Sorted GABAergic interneurons versus GFP-negative cortical cells in sham-operated GAD67-GFP mice (rows 1–286 of 1721)

In GAD67-GFP knock-in mice, GABAergic interneurons carry green fluorescent protein, so they can be separated from other cortical cells by flow cytometry. Here GFP-positive interneurons are compared with GFP-negative cells sorted from the same cortex of juvenile mice three days after a sham operation. The GFP-negative fraction is a mixture of astrocytes, microglia, vascular cells, blood cells and non-GABAergic neurons.

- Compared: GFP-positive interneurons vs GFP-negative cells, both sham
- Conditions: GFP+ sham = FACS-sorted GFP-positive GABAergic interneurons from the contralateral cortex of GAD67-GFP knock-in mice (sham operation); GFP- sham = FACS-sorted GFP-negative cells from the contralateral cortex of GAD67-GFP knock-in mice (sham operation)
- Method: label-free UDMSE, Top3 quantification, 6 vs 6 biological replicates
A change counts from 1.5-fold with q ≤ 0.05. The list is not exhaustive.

Of 4279 proteins compared, 801 were higher and 920 lower in “GFP+ sham” than in “GFP- sham”.

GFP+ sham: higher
- Dcx Neuronal migration protein doublecortin [24x, 6/6 agree]
- Prkrip1 PRKR-interacting protein 1 [20x, 6/6 agree]
- Srgap1 SLIT-ROBO Rho GTPase-activating protein 1 [20x, 5/5 agree]
- Dclk1 Serine/threonine-protein kinase DCLK1 [17x, 6/6 agree]
- Washc4 WASH complex subunit 4 [13x, 6/6 agree]
- Smarce1 SWI/SNF-related matrix-associated actin-dependent regulator of chromatin subfamily E member 1 [12x, 6/6 agree]
- Clasrp CLK4-associating serine/arginine rich protein [12x, 6/6 agree]
- Cc2d1a Coiled-coil and C2 domain-containing protein 1A [11x, 6/6 agree]
- Rev1 DNA repair protein REV1 [11x, 6/6 agree]
- Map1b Microtubule-associated protein 1B [9.9x, 6/6 agree]
- Zgpat Zinc finger CCCH-type with G patch domain-containing protein [9.8x, 6/6 agree]
- Arhgap30 Rho GTPase-activating protein 30 [9.7x, 6/6 agree]
- Shtn1 Shootin-1 [9.6x, 6/6 agree]
- Adamts20 A disintegrin and metalloproteinase with thrombospondin motifs 20 [8.7x, 6/6 agree]
- Phkb Phosphorylase b kinase regulatory subunit beta [8.6x, 6/6 agree]
- Atat1 Alpha-tubulin N-acetyltransferase 1 [8.5x, 6/6 agree]
- Crmp1 Dihydropyrimidinase-related protein 1 [8.5x, 6/6 agree]
- Tubb3 Tubulin beta-3 chain [8.4x, 6/6 agree]
- Abca8a ABC-type organic anion transporter ABCA8A [8.3x, 6/6 agree]
- Cfap20dc Protein CFAP20DC [8.1x, 5/5 agree]
- Atp7b Copper-transporting ATPase 2 [7.6x, 6/6 agree]
- Mettl16 RNA N(6)-adenosine-methyltransferase METTL16 [7.4x, 6/6 agree]
- C4b Complement C4-B [6.8x, 6/6 agree]
- Usp10 Ubiquitin carboxyl-terminal hydrolase 10 [6.7x, 6/6 agree]
- Kif7 Kinesin-like protein KIF7 [6.6x, 6/6 agree]
- Tfeb Transcription factor EB [6.4x, 6/6 agree]
- Zgrf1 5'-3' DNA helicase ZGRF1 [6.3x, 6/6 agree]
- Insrr Insulin receptor-related protein [6.1x, 4/4 agree]
- Mtrr Methionine synthase reductase [6x, 4/5 agree]
- Mon2 Protein MON2 homolog [5.9x, 6/6 agree]
- Rab4b Ras-related protein Rab-4B [5.7x, 6/6 agree]
- Uba6 Ubiquitin-like modifier-activating enzyme 6 [5.7x, 6/6 agree]
- Zfyve26 Zinc finger FYVE domain-containing protein 26 [5.6x, 6/6 agree]
- Calb2 Calretinin [5.6x, 6/6 agree]
- Ift74 Intraflagellar transport protein 74 homolog [5.4x, 6/6 agree]
- Wasf1 Actin-binding protein WASF1 [5.4x, 6/6 agree]
- Dync2i1 Cytoplasmic dynein 2 intermediate chain 1 [5.3x, 6/6 agree]
- Cast Calpastatin [5.3x, 6/6 agree]
- Filip1l Filamin A-interacting protein 1-like [5.2x, 6/6 agree]
- Gkap1 G kinase-anchoring protein 1 [5.2x, 6/6 agree]
- B3glct Beta-1,3-glucosyltransferase [5.2x, 6/6 agree]
- Ythdf3 YTH domain-containing family protein 3 [5.2x, 6/6 agree]
- Prrc2b Protein PRRC2B [5.1x, 6/6 agree]
- Mak Serine/threonine-protein kinase MAK [5x, 6/6 agree]
- Abcb4 Phosphatidylcholine translocator ABCB4 [5x, 3/3 agree]
- Septin3 Neuronal-specific septin-3 [4.9x, 6/6 agree]
- Nwd1 NACHT domain- and WD repeat-containing protein 1 [4.9x, 6/6 agree]
- Brpf1 Peregrin [4.9x, 6/6 agree]
- Sf3b4 Splicing factor 3B subunit 4 [4.8x, 5/5 agree]
- Rasa4 Ras GTPase-activating protein 4 [4.8x, 6/6 agree]
- Plekhg2 Pleckstrin homology domain-containing family G member 2 [4.8x, 5/5 agree]
- Gstm6 Glutathione S-transferase Mu 6 [4.8x, 5/5 agree]
- Kif3b Kinesin-like protein KIF3B [4.8x, 6/6 agree]
- Rapgef2 Rap guanine nucleotide exchange factor 2 [4.8x, 6/6 agree]
- Pbx1 Pre-B-cell leukemia transcription factor 1 [4.7x, 6/6 agree]
- Tmod3 Tropomodulin-3 [4.7x, 5/5 agree]
- Lims2 LIM and senescent cell antigen-like-containing domain protein 2 [4.7x, 6/6 agree]
- Ddah2 Putative hydrolase DDAH2 [4.7x, 6/6 agree]
- Dpf1 Zinc finger protein neuro-d4 [4.7x, 6/6 agree]
- Sec23b Protein transport protein Sec23B [4.7x, 6/6 agree]
- Clip2 CAP-Gly domain-containing linker protein 2 [4.6x, 6/6 agree]
- Actr3b Actin-related protein 3B [4.6x, 6/6 agree]
- Ncf4 Neutrophil cytosol factor 4 [4.5x, 6/6 agree]
- Syn1 Synapsin-1 [4.5x, 6/6 agree]
- Lima1 LIM domain and actin-binding protein 1 [4.4x, 6/6 agree]
- Cracd Capping protein-inhibiting regulator of actin dynamics [4.4x, 6/6 agree]
- Marcksl1 MARCKS-related protein [4.4x, 6/6 agree]
- Tax1bp1 Tax1-binding protein 1 homolog [4.4x, 6/6 agree]
- Tuba3a Tubulin alpha-3 chain [4.4x, 6/6 agree]
- Jpt1 Jupiter microtubule associated homolog 1 [4.4x, 6/6 agree]
- Tmem35a Novel acetylcholine receptor chaperone [4.4x, 6/6 agree]
- Atp8a2 Phospholipid-transporting ATPase IB [4.3x, 6/6 agree]
- Ubr2 E3 ubiquitin-protein ligase UBR2 [4.3x, 6/6 agree]
- Tmem163 Transmembrane protein 163 [4.2x, 6/6 agree]
- Myo5b Unconventional myosin-Vb [4.2x, 6/6 agree]
- Mpdz Multiple PDZ domain protein [4.2x, 6/6 agree]
- Rab3a Ras-related protein Rab-3A [4.2x, 6/6 agree]
- Fam169a Soluble lamin-associated protein of 75 kDa [4.2x, 6/6 agree]
- Cgn Cingulin [4.1x, 6/6 agree]
- Kifc1 Kinesin-like protein KIFC1 [4.1x, 6/6 agree]
- Bcas1 Breast carcinoma-amplified sequence 1 homolog [4.1x, 6/6 agree]
- Sdk1 Protein sidekick-1 [4.1x, 6/6 agree]
- Wdr19 WD repeat-containing protein 19 [4x, 6/6 agree]
- Flii Protein flightless-1 homolog [4x, 6/6 agree]
- Vav2 Guanine nucleotide exchange factor VAV2 [4x, 6/6 agree]
- Syn2 Synapsin-2 [4x, 6/6 agree]
- Tmtc3 Protein O-mannosyl-transferase TMTC3 [4x, 6/6 agree]
- Lsm14b Protein LSM14 homolog B [3.9x, 6/6 agree]
- Acacb Acetyl-CoA carboxylase 2 [3.9x, 6/6 agree]
- Pafah1b2 Platelet-activating factor acetylhydrolase IB subunit alpha2 [3.9x, 6/6 agree]
- Nenf Neudesin [3.9x, 4/4 agree]

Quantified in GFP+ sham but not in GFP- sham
- Jade1 Protein Jade-1 [6/6 replicates]
- Palb2 Partner and localizer of BRCA2 [6/6 replicates]
- Elavl2 ELAV-like protein 2 [6/6 replicates]
- Creb1 Cyclic AMP-responsive element-binding protein 1 [6/6 replicates]
- Necap1 Adaptin ear-binding coat-associated protein 1 [6/6 replicates]
- Nudt10 Diphosphoinositol polyphosphate phosphohydrolase 3-alpha [6/6 replicates]
- Ppp2r2c Serine/threonine-protein phosphatase 2A 55 kDa regulatory subunit B gamma isoform [6/6 replicates]
- Dclk2 Serine/threonine-protein kinase DCLK2 [6/6 replicates]
- Stxbp4 Syntaxin-binding protein 4 [5/6 replicates]
- Add2 Beta-adducin [6/6 replicates]
- Pou3f4 POU domain, class 3, transcription factor 4 [6/6 replicates]
- Dlx1 Homeobox protein DLX-1 [6/6 replicates]
- Sox5 Transcription factor SOX-5 [6/6 replicates]
- Arx Homeobox protein ARX [6/6 replicates]
- Haus3 HAUS augmin-like complex subunit 3 [5/6 replicates]
- Sp9 Transcription factor Sp9 [6/6 replicates]
- Znf608 Zinc finger protein 608 [6/6 replicates]
- Pbx3 Pre-B-cell leukemia transcription factor 3 [5/6 replicates]
- Aldh1b1 Aldehyde dehydrogenase X, mitochondrial [6/6 replicates]
- Arhgef28 Rho guanine nucleotide exchange factor 28 [5/6 replicates]
- Cxadr Coxsackievirus and adenovirus receptor homolog [6/6 replicates]
- Syngr3 Synaptogyrin-3 [6/6 replicates]
- Lmcd1 LIM and cysteine-rich domains protein 1 [6/6 replicates]
- Elp4 Elongator complex protein 4 [5/6 replicates]
- Bcl11b B-cell lymphoma/leukemia 11B [6/6 replicates]
- Srgap3 SLIT-ROBO Rho GTPase-activating protein 3 [5/6 replicates]
- Yeats4 YEATS domain-containing protein 4 [5/6 replicates]
- Trim67 Tripartite motif-containing protein 67 [6/6 replicates]
- Zc2hc1a Zinc finger C2HC domain-containing protein 1A [6/6 replicates]
- Tmsb10 Thymosin beta-10 [6/6 replicates]
- Lad1 Ladinin-1 [6/6 replicates]

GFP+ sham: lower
- Anxa3 Annexin A3 [25x, 6/6 agree]
- Bsg Basigin [24x, 4/4 agree]
- Ca4 Carbonic anhydrase 4 [22x, 4/4 agree]
- Arhgdib Rho GDP-dissociation inhibitor 2 [20x, 6/6 agree]
- Rgs10 Regulator of G-protein signaling 10 [19x, 4/4 agree]
- Lcp1 Plastin-2 [18x, 3/3 agree]
- Slc16a1 Monocarboxylate transporter 1 [17x, 5/5 agree]
- Plxna3 Plexin-A3 [14x, 6/6 agree]
- Plcb2 1-phosphatidylinositol 4,5-bisphosphate phosphodiesterase beta-2 [13x, 2/2 agree]
- Kpna6 Importin subunit alpha-7 [13x, 6/6 agree]
- Pnp Purine nucleoside phosphorylase [12x, 5/5 agree]
- Coro1a Coronin-1A [12x, 6/6 agree]
- Sqor Sulfide:quinone oxidoreductase, mitochondrial [12x, 4/4 agree]
- Slc2a1 Solute carrier family 2, facilitated glucose transporter member 1 [11x, 6/6 agree]
- Septin10 Septin-10 [11x, 5/5 agree]
- Gsta4 Glutathione S-transferase A4 [10x, 4/4 agree]
- Npl N-acetylneuraminate lyase [10x, 2/2 agree]
- Cavin1 Caveolae-associated protein 1 [10x, 4/4 agree]
- Tlr1 Toll-like receptor 1 [9.9x, 2/2 agree]
- Septin9 Septin-9 [9.7x, 5/5 agree]
- Myo6 Unconventional myosin-VI [9.6x, 6/6 agree]
- Kctd12 BTB/POZ domain-containing protein KCTD12 [9.4x, 6/6 agree]
- Serpinh1 Serpin H1 [9x, 6/6 agree]
- Sting1 Stimulator of interferon genes protein [9x, 3/3 agree]
- Acaa2 3-ketoacyl-CoA thiolase, mitochondrial [8.9x, 4/4 agree]
- Anxa2 Annexin A2 [8.7x, 5/5 agree]
- Msn Moesin [8.4x, 6/6 agree]
- Slc38a10 Solute carrier family 38 member 10 [8.3x, 5/5 agree]
- Trim45 E3 ubiquitin-protein ligase TRIM45 [8.1x, 4/4 agree]
- Arpc1b Actin-related protein 2/3 complex subunit 1B [7.9x, 2/2 agree]
- Cryl1 Lambda-crystallin homolog [7.7x, 6/6 agree]
- Ofd1 Centriole and centriolar satellite protein OFD1 [7.7x, 4/4 agree]
- Efhd2 EF-hand domain-containing protein D2 [7.7x, 6/6 agree]
- Nat10 RNA cytidine acetyltransferase [7.5x, 6/6 agree]
- Lamc1 Laminin subunit gamma-1 [7.5x, 3/3 agree]
- S100a9 Protein S100-A9 [7.4x, 4/4 agree]
- Adss1 Adenylosuccinate synthetase isozyme 1 [7.2x, 5/5 agree]
- Lama1 Laminin subunit alpha-1 [7.2x, 2/2 agree]
- Mapk3 Mitogen-activated protein kinase 3 [7x, 6/6 agree]
- Twf2 Twinfilin-2 [6.9x, 3/3 agree]
- Nherf1 Na(+)/H(+) exchange regulatory cofactor NHE-RF1 [6.9x, 4/4 agree]
- Plrg1 Pleiotropic regulator 1 [6.8x, 6/6 agree]
- Ppp1r14a Protein phosphatase 1 regulatory subunit 14A [6.8x, 2/2 agree]
- Spock2 Testican-2 [6.8x, 6/6 agree]
- Ngp Neutrophilic granule protein [6.7x, 2/2 agree]
- Asph Aspartyl/asparaginyl beta-hydroxylase [6.7x, 6/6 agree]
- Cst3 Cystatin-C [6.6x, 3/3 agree]
- Anxa4 Annexin A4 [6.4x, 4/4 agree]
- Sh3bgrl3 SH3 domain-binding glutamic acid-rich-like protein 3 [6.3x, 6/6 agree]
- Ndrg1 Protein NDRG1 [6.2x, 6/6 agree]
- Acsbg1 Long-chain-fatty-acid--CoA ligase ACSBG1 [6.1x, 3/3 agree]
- Vwa5a von Willebrand factor A domain-containing protein 5A [6.1x, 6/6 agree]
- Rras Ras-related protein R-Ras [6.1x, 6/6 agree]
- Tst Thiosulfate sulfurtransferase [6x, 6/6 agree]
- Clic1 Chloride intracellular channel protein 1 [6x, 6/6 agree]
- Pon2 Serum paraoxonase/arylesterase 2 [6x, 4/4 agree]
- Mamdc4 Apical endosomal glycoprotein [5.9x, 5/5 agree]
- Parn Poly(A)-specific ribonuclease PARN [5.9x, 2/2 agree]
- Slc27a1 Long-chain fatty acid transport protein 1 [5.9x, 6/6 agree]
- Itgb1 Integrin beta-1 [5.9x, 6/6 agree]
- Slc7a5 Large neutral amino acids transporter small subunit 1 [5.8x, 6/6 agree]
- Sra1 Steroid receptor RNA activator 1 [5.8x, 3/3 agree]
- Myl6 Myosin light polypeptide 6 [5.8x, 6/6 agree]
- Lamb2 Laminin subunit beta-2 [5.7x, 2/2 agree]
- Acsf2 Medium-chain acyl-CoA ligase ACSF2, mitochondrial [5.6x, 5/5 agree]
- Rhog Rho-related GTP-binding protein RhoG [5.6x, 6/6 agree]
- Isyna1 Inositol-3-phosphate synthase 1 [5.6x, 2/2 agree]
- Parp14 Protein mono-ADP-ribosyltransferase PARP14 [5.6x, 5/5 agree]
- Pygb Glycogen phosphorylase, brain form [5.5x, 6/6 agree]
- Kif1c Kinesin-like protein KIF1C [5.5x, 6/6 agree]
- Gal3st1 Galactosylceramide sulfotransferase [5.3x, 4/4 agree]
- Sptbn1 Spectrin beta chain, non-erythrocytic 1 [5.3x, 6/6 agree]
- Samhd1 Deoxynucleoside triphosphate triphosphohydrolase SAMHD1 [5.2x, 6/6 agree]
- Hba Hemoglobin subunit alpha [5.2x, 6/6 agree]
- Slmap Sarcolemmal membrane-associated protein [5.1x, 2/2 agree]
- Sptan1 Spectrin alpha chain, non-erythrocytic 1 [5x, 6/6 agree]
- Cyfip1 Cytoplasmic FMR1-interacting protein 1 [5x, 4/4 agree]
- Flnb Filamin-B [5x, 6/6 agree]
- Acta2 Actin, aortic smooth muscle [4.9x, 6/6 agree]
- Aldoc Fructose-bisphosphate aldolase C [4.8x, 6/6 agree]
- Ice1 Little elongation complex subunit 1 [4.8x, 6/6 agree]
- Tkfc Triokinase/FMN cyclase [4.8x, 6/6 agree]
- Agk Acylglycerol kinase, mitochondrial [4.8x, 6/6 agree]
- Ldha L-lactate dehydrogenase A chain [4.8x, 6/6 agree]
- Anxa5 Annexin A5 [4.8x, 6/6 agree]
- Ctnna1 Catenin alpha-1 [4.7x, 5/5 agree]
- Atp9a Probable phospholipid-transporting ATPase IIA [4.7x, 6/6 agree]
- Anxa6 Annexin A6 [4.7x, 4/4 agree]
- Aox2 Aldehyde oxidase 2 [4.7x, 4/4 agree]
- Rufy2 RUN and FYVE domain-containing protein 2 [4.6x, 6/6 agree]
- Adam10 Disintegrin and metalloproteinase domain-containing protein 10 [4.6x, 4/4 agree]
- Cotl1 Coactosin-like protein [4.6x, 6/6 agree]

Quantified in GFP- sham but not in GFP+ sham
- H3c1 Histone H3.1 [6/6 replicates]
- Galnt5 Polypeptide N-acetylgalactosaminyltransferase 5 [6/6 replicates]
- Ptgs1 Prostaglandin G/H synthase 1 [6/6 replicates]
- Tuba1c Tubulin alpha-1C chain [6/6 replicates]
- Lpcat2 Lysophosphatidylcholine acyltransferase 2 [6/6 replicates]
- Bin2 Bridging integrator 2 [6/6 replicates]
- Prr12 Proline-rich protein 12 [6/6 replicates]
- Plek Pleckstrin [6/6 replicates]
- Kirrel1 Kin of IRRE-like protein 1 [6/6 replicates]
- Lsp1 Lymphocyte-specific protein 1 [6/6 replicates]
- Hmgcs2 Hydroxymethylglutaryl-CoA synthase, mitochondrial [6/6 replicates]
- P2ry12 P2Y purinoceptor 12 [6/6 replicates]
- C1qb Complement C1q subcomponent subunit B [6/6 replicates]
- Abcb1a ATP-dependent translocase ABCB1 [6/6 replicates]
- Ehd4 EH domain-containing protein 4 [6/6 replicates]
- Ifi204 Interferon-activable protein 204 [6/6 replicates]
- Lgals9 Galectin-9 [6/6 replicates]
- Hcls1 Hematopoietic lineage cell-specific protein [6/6 replicates]
- Pick1 PRKCA-binding protein [6/6 replicates]
- Pld4 5'-3' exonuclease PLD4 [6/6 replicates]
- Eif1 Eukaryotic translation initiation factor 1 [6/6 replicates]
- Cd180 CD180 antigen [6/6 replicates]
- Sparc SPARC [6/6 replicates]
- Ptpn6 Tyrosine-protein phosphatase non-receptor type 6 [6/6 replicates]
- Esam Endothelial cell-selective adhesion molecule [6/6 replicates]
- Itga1 Integrin alpha-1 [6/6 replicates]
- Arf1 ADP-ribosylation factor 1 [6/6 replicates]
- Eif3j1 Eukaryotic translation initiation factor 3 subunit J-A [6/6 replicates]
- Capg Macrophage-capping protein [5/6 replicates]
- Phyhd1 Phytanoyl-CoA dioxygenase domain-containing protein 1 [6/6 replicates]
- Ugt1a7 UDP-glucuronosyltransferase 1A7 [6/6 replicates]
- Nckap1l Nck-associated protein 1-like [6/6 replicates]
- Ncf1 Neutrophil cytosol factor 1 [6/6 replicates]
- Pon3 Serum paraoxonase/lactonase 3 [6/6 replicates]
- Cryba4 Beta-crystallin A4 [6/6 replicates]
- Entpd1 Ectonucleoside triphosphate diphosphohydrolase 1 [6/6 replicates]
- Abi3 ABI gene family member 3 [5/6 replicates]
- Rps6ka1 Ribosomal protein S6 kinase alpha-1 [6/6 replicates]
- Hk3 Hexokinase-3 [6/6 replicates]
- Hspb1 Heat shock protein beta-1 [6/6 replicates]
- Suco SUN domain-containing ossification factor [5/6 replicates]
- Cacna1d Voltage-dependent L-type calcium channel subunit alpha-1D [6/6 replicates]
- F11r Junctional adhesion molecule A [6/6 replicates]
- Ocln Occludin [6/6 replicates]
- Stk26 Serine/threonine-protein kinase 26 [6/6 replicates]
- Bclaf3 BCLAF1 and THRAP3 family member 3 [6/6 replicates]
- Ubc Polyubiquitin-C [6/6 replicates]
- Cavin2 Caveolae-associated protein 2 [6/6 replicates]
- Cd34 Hematopoietic progenitor cell antigen CD34 [6/6 replicates]
- Gmpr GMP reductase 1 [6/6 replicates]
- Renbp N-acylglucosamine 2-epimerase [6/6 replicates]
- Pus10 tRNA pseudouridine synthase Pus10 [6/6 replicates]
- Nid1 Nidogen-1 [6/6 replicates]
- Hivep3 Transcription factor HIVEP3 [6/6 replicates]
- Aldh1a1 Aldehyde dehydrogenase 1A1 [6/6 replicates]
- Prkcd Protein kinase C delta type [6/6 replicates]
- Cmtm7 CKLF-like MARVEL transmembrane domain-containing protein 7 [6/6 replicates]
- Vamp8 Vesicle-associated membrane protein 8 [6/6 replicates]
- Capns2 Calpain small subunit 2 [6/6 replicates]
- Acad11 Acyl-CoA dehydrogenase family member 11 [6/6 replicates]
- Cacna1b Voltage-dependent N-type calcium channel subunit alpha-1B [6/6 replicates]
- Otulinl Inactive ubiquitin thioesterase OTULINL [6/6 replicates]
- Otud6b Deubiquitinase OTUD6B [6/6 replicates]
- Pla2g15 Lysosomal phospholipase A and acyltransferase [6/6 replicates]
- Myl9 Myosin regulatory light polypeptide 9 [6/6 replicates]
- Rasip1 Ras-interacting protein 1 [6/6 replicates]
- B2m Beta-2-microglobulin [6/6 replicates]
- Gja1 Gap junction alpha-1 protein [6/6 replicates]
- Pbxip1 Pre-B-cell leukemia transcription factor-interacting protein 1 [6/6 replicates]
- Etnppl Ethanolamine-phosphate phospho-lyase [6/6 replicates]
- Camp Cathelicidin antimicrobial peptide [6/6 replicates]
- Ptprc Receptor-type tyrosine-protein phosphatase C [6/6 replicates]

Interneurons are rich in the developmental transcription factor DLX1 and in neuronal proteins such as doublecortin, DCLK1, MAP1B, CRMP1 and beta-III tubulin, with SOX5 and ELAVL2 detected only in them. The GFP-negative side carries microglial proteins (P2RY12 and C1q detected only there, coronin-1A and plastin-2 much higher) and endothelial transporters such as GLUT1 and carbonic anhydrase 4. The lower side therefore reflects a mix of several cell types rather than any single one.